Dmel\CG7646 – Uncharacterized protein, isoform A, Drosophila melanogaster [Q9VW66]

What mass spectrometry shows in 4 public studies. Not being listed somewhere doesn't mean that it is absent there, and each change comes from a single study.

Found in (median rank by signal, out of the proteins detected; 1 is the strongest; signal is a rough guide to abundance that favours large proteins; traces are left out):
• head: #810 of 5300 (3 studies, 770 to 1800)
• prepupa: #2200 of 6900 (1 study)
• larva: #2300 of 5000 (1 study)